# CAM2 – Calmodulin-2, Oryza sativa [Q6F332]

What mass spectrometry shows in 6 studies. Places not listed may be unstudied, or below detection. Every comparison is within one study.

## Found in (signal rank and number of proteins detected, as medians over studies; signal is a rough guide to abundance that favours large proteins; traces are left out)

shoot (Oryza sativa with Rhizoctonia solani)  #34 of 4300 (1 study)
shoot  #41 of 4300 (1 study)
leaf  #590 of 5200 (4 studies, 130 to 2500)
seed  #1200 of 6000 (1 study)
seedling  #1200 of 4200 (1 study)

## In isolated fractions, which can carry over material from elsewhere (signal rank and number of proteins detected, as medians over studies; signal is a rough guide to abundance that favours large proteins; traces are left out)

shoot, extracellular vesicles  #31 of 3900 (1 study)
shoot, extracellular vesicles (Oryza sativa with Rhizoctonia solani)  #31 of 3300 (1 study)

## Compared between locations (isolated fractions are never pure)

seed vs leaf — Oryza sativa — 2.4x higher (n=3)